## CHLRE_12g530300v5 – peptidylprolyl isomerase in Chlamydomonas reinhardtii

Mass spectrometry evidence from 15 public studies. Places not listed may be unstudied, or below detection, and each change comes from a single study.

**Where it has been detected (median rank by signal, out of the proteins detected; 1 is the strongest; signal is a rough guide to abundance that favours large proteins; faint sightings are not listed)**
cultured cells — no. 460 of 2600 (12 studies, middle half 370 to 510)

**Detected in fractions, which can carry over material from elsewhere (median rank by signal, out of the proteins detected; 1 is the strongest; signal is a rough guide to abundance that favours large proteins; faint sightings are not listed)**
thylakoids, BN-PAGE gel region — no. 230 of 820 (1 study)
cultured cells, thylakoids — no. 410 of 2200 (1 study)
cultured cells, thylakoid membranes — no. 320 of 1300 (1 study)